# Drosophila melanogaster alpha-Est2 – Alpha-Esterase-2, isoform A [Q961N0]

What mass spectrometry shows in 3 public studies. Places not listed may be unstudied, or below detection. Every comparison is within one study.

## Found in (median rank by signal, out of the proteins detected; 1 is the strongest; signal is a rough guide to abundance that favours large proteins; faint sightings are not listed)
prepupa — rank 2200 of 6900 (1 study)
flight muscle — rank 1300 of 2200 (1 study)
larva — rank 2300 of 5100 (2 studies, 2100 to 2500)

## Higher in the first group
POLγ exonuclease-deficient mtDNA mutator vs tamas wild-type control [fat body of third instar Drosophila melanogaster larvae]: 1.7-fold (n=4)

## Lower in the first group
Lsp2 RNAi vs lacZ RNAi control [adult female Drosophila melanogaster at day 4]: 1.9-fold (n=6)